**Mitochondrial brown fat uncoupling protein 1 (ucp1), Danio rerio**

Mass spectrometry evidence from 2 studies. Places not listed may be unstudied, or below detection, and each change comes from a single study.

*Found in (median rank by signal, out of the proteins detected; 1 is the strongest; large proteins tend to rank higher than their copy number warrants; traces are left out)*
- liver — no. 1000 of 5200 (1 study)

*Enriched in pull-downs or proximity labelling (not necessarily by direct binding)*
- AHA-labeled (4 mM, 48 h) vs unlabeled control [BONCAT (DBCO-agarose click) pull-downs from whole zebrafish larvae]: 12-fold (n=3)
- AHA-labeled (12 h, day) vs unlabeled control [BONCAT (DBCO-agarose click) pull-downs from whole zebrafish larvae]: quantified only in AHA day (n=3)
- AHA-labeled (12 h, night) vs unlabeled control [BONCAT (DBCO-agarose click) pull-downs from whole zebrafish larvae]: quantified only in AHA night (n=3)